== xmas, Protein xmas in Drosophila melanogaster [Q9U3V9] ==

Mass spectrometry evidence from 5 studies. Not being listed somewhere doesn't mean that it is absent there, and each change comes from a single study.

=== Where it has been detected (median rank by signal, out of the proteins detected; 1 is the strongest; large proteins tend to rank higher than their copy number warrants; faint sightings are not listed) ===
- testis [no. 930 of 5700 (1 study)]
- S2R+ cells [no. 1800 of 4200 (1 study)]
- prepupa [no. 4000 of 6900 (1 study)]

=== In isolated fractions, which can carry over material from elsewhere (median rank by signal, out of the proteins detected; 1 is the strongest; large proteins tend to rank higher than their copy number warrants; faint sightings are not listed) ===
- embryo, nuclear matrix [no. 250 of 1300 (1 study)]
- embryo, nucleus [no. 940 of 3600 (1 study)]